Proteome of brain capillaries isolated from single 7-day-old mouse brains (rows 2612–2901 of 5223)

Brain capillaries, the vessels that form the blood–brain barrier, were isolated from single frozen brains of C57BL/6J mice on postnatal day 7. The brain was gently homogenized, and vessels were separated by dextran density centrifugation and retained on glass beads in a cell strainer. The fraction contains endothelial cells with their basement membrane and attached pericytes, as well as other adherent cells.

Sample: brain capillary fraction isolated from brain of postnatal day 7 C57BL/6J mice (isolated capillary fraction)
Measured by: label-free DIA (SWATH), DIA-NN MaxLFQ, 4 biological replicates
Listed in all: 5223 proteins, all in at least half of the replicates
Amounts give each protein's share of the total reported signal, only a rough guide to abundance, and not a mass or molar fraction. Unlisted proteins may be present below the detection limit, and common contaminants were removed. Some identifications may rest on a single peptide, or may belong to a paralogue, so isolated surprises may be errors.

Exoc5: 28 ppm
Xrn2: 28 ppm
Maip1: 28 ppm
Noc2l: 28 ppm
Gpc1: 28 ppm
Itprid2: 28 ppm
Tspan18: 28 ppm
Xpnpep1: 28 ppm
Pomgnt2: 28 ppm
Pals2: 28 ppm
B3gat3: 28 ppm
Fam20b: 28 ppm
Ptprz1: 28 ppm
Acbd3: 28 ppm
Rab8b: 28 ppm
Kcnj13: 28 ppm
Man1a2: 28 ppm
Sptbn2: 28 ppm
Gps1: 28 ppm
Pafah1b3: 28 ppm
Mbd2: 28 ppm
Ctnna2: 28 ppm
Lonp2: 27 ppm
Bcl7c: 27 ppm
Cfap20: 27 ppm
Dnajc19: 27 ppm
Ctdnep1: 27 ppm
Memo1: 27 ppm
Mtpap: 27 ppm
Mmd: 27 ppm
Txn2: 27 ppm
Prmt8/Prmt1: 27 ppm
Rbms3/Rbms1: 27 ppm
Ppid: 27 ppm
Sardh: 27 ppm
Tars2: 27 ppm
Ctnnd2/Pkp4: 27 ppm
Acad11: 27 ppm
Ugt1a7: 27 ppm
Surf1: 27 ppm
Fahd2a: 27 ppm
Ddt: 27 ppm
Rbm12b2/Rbm12b1: 27 ppm
Anp32e: 27 ppm
Wdr26: 27 ppm
Yipf4: 27 ppm
Gtpbp1: 27 ppm
Sh3glb1: 27 ppm
Slc49a4: 27 ppm
Dip2c: 27 ppm
Tanc2: 27 ppm
Adck1: 27 ppm
Slc9a6: 27 ppm
Rmdn3: 27 ppm
Atxn2l: 27 ppm
Cstf1: 27 ppm
Entpd2: 27 ppm
Tm6sf1: 27 ppm
Smarcd2: 27 ppm
Aldh1l1: 27 ppm
Fbln2: 27 ppm
Mcm7: 27 ppm
Mars1: 27 ppm
Bckdhb: 27 ppm
Cndp2: 27 ppm
Dgke: 27 ppm
Lss: 27 ppm
Gstm6/Gstm1: 27 ppm
Taok1: 27 ppm
Rpl7l1: 27 ppm
Golm2: 27 ppm
Ctc1: 27 ppm
Slc25a32: 27 ppm
Scai: 27 ppm
Dnajc5: 27 ppm
Mapk3: 27 ppm
Dnajc8: 27 ppm
Pdap1: 27 ppm
Lgmn: 27 ppm
F13a1: 27 ppm
Dpp10/Dpp6: 27 ppm
Spryd4: 27 ppm
Adgrl4: 27 ppm
Golim4: 27 ppm
Prep: 27 ppm
Akr1b1: 27 ppm
Pglyrp1: 27 ppm
Tmed1: 27 ppm
Pabpc4: 27 ppm
Creld2: 27 ppm
Golm1: 27 ppm
Usp24: 27 ppm
Eny2: 27 ppm
Sik3: 27 ppm
Ints1: 27 ppm
Prkaa1: 27 ppm
Ptpn9: 26 ppm
Seh1l: 26 ppm
Adgrl2: 26 ppm
Cryzl1: 26 ppm
Ap3m1: 26 ppm
Antkmt: 26 ppm
Slc8a1: 26 ppm
Lsamp: 26 ppm
Mrps24: 26 ppm, seen in 3 of 4
Gtf3c4: 26 ppm
Hmbox1: 26 ppm
Hddc2: 26 ppm
Mcee: 26 ppm
Pkd2: 26 ppm
Nbea: 26 ppm
Micu2: 26 ppm
Zmynd11: 26 ppm
Nudc: 26 ppm
Inpp5a: 26 ppm
Mob4: 26 ppm
Mrpl39: 26 ppm
Galc: 26 ppm
Mgat1: 26 ppm
Ptpn11: 26 ppm
Ap3m2/Ap3m1: 26 ppm
Mbd3: 26 ppm
Piezo1: 26 ppm
Sema4c: 26 ppm
Bms1: 26 ppm
Cdh13: 26 ppm
Ndel1: 26 ppm
Cpox: 26 ppm
Adam17: 26 ppm
Lef1/Tcf7/Tcf7l2/…: 26 ppm
Crnkl1: 26 ppm
Pisd: 26 ppm
Rab3c: 26 ppm, seen in 3 of 4
Slco2b1: 26 ppm
Fdxr: 26 ppm
Stxbp3: 26 ppm
Ints3: 26 ppm
Ddx18: 26 ppm
Ckap5: 26 ppm
Septin4: 26 ppm
Smarcd3/Smarcd2: 26 ppm
Atp6v1g1: 26 ppm
Csrp1: 26 ppm
Chd2: 26 ppm
Epm2aip1: 26 ppm
Ccdc71: 26 ppm
Wwp1/Itch/Wwp2: 26 ppm
Eloc: 26 ppm
Sumo2: 26 ppm
Clec10a: 26 ppm
Wdr5: 26 ppm
Slc37a4: 26 ppm
Elmod2: 26 ppm
Pfdn1: 26 ppm
Atrx: 26 ppm
Ccdc6: 26 ppm
Dut: 26 ppm
Kbtbd11: 26 ppm
Ehmt2: 26 ppm
Rusf1: 26 ppm
Arvcf: 26 ppm
Nubpl: 26 ppm
Serpine2: 26 ppm
Gabra3: 26 ppm
Ifitm3: 26 ppm
Ppa1: 26 ppm
Cars1: 26 ppm, seen in 3 of 4
Akap12: 26 ppm
Eps15l1: 26 ppm
Ttyh1: 26 ppm
Rabif: 26 ppm
Exog: 26 ppm
Nadk2: 26 ppm
Mtor: 26 ppm
Znf706: 26 ppm
Ubqln2: 26 ppm
Pi4k2a: 25 ppm
Naip5: 25 ppm
Rp2: 25 ppm
Kpna3: 25 ppm
Lars1: 25 ppm
Wars1: 25 ppm
Smad1/Smad5: 25 ppm
Pnpt1: 25 ppm
Capn5: 25 ppm
Erlin1: 25 ppm
Tcirg1: 25 ppm
Mcm5: 25 ppm
Lingo1: 25 ppm
Mpzl1: 25 ppm
Arap3: 25 ppm
Mrps16: 25 ppm
Nit2: 25 ppm
Mycbp: 25 ppm
Ehmt1/Ehmt2: 25 ppm
Vps52: 25 ppm
Gigyf2: 25 ppm
Sil1: 25 ppm
Slc4a2: 25 ppm
Dnttip2: 25 ppm
Cdc40: 25 ppm
Alg9: 25 ppm
Arid2: 25 ppm
Plvap: 25 ppm
Mipep: 25 ppm
Gng7: 25 ppm
Mki67: 25 ppm
H6pd: 25 ppm
Stx8: 25 ppm
Hsbp1: 25 ppm, seen in 3 of 4
Cacna1a: 25 ppm
Rbm7: 25 ppm
Kank1: 25 ppm
Rab3gap1: 25 ppm
Frg1: 25 ppm
Hira: 25 ppm
Erc1: 25 ppm
Os9: 25 ppm
Ighg2b: 25 ppm
Mrpl41: 25 ppm
Utp3: 25 ppm
Ndufa3: 25 ppm
Rsf1: 25 ppm
Tppp: 25 ppm, seen in 2 of 4
Camsap3: 25 ppm
Ndufaf7: 25 ppm
Selenos: 25 ppm
Scaper: 25 ppm
Prkacb: 25 ppm
Abcd1: 25 ppm
Fxr2: 25 ppm
Nostrin: 25 ppm
Ptprg: 25 ppm
Slc25a25/Slc25a23: 25 ppm
Efemp1: 25 ppm
Mcur1: 25 ppm
Hprt1: 25 ppm
Nbas: 25 ppm
Fzd6: 25 ppm
Tcf20: 25 ppm
Nedd8: 25 ppm
Anapc4: 25 ppm
Uchl5: 25 ppm
Arsa: 25 ppm
Pogz: 25 ppm
Champ1: 25 ppm, seen in 3 of 4
Atp7a: 25 ppm
Fam120c: 25 ppm
Rai1: 25 ppm
Extl3: 25 ppm
Nol11: 25 ppm
Adcy5: 24 ppm
Scg2: 24 ppm, seen in 3 of 4
Cox7a2l: 24 ppm
Adgrg1: 24 ppm, seen in 3 of 4
Gaa: 24 ppm
Cst3: 24 ppm
Jam3: 24 ppm
Cdc73: 24 ppm
Nup107: 24 ppm
Dync1li2: 24 ppm
Rrp9: 24 ppm
Erbb4: 24 ppm, seen in 3 of 4
Rnf2: 24 ppm
Adsl: 24 ppm
Ctnnbl1: 24 ppm
Polr2g: 24 ppm
Abhd10: 24 ppm
Ankle2: 24 ppm
Chd3: 24 ppm
Clec14a: 24 ppm
Trabd: 24 ppm
Clec2d: 24 ppm
Fmo5: 24 ppm
Ergic2: 24 ppm
Ddx51: 24 ppm
Cnn2/Cnn3: 24 ppm
Otud4: 24 ppm
Coq9: 24 ppm
Nherf1: 24 ppm
Atp2b2: 24 ppm
Golga3: 24 ppm
Denr: 24 ppm, seen in 3 of 4
Sec23b: 24 ppm
Cog1: 24 ppm, seen in 3 of 4
Stx16: 24 ppm
Ube2j1: 24 ppm
Qars1: 24 ppm
Atp6ap1: 24 ppm
Tmem94: 24 ppm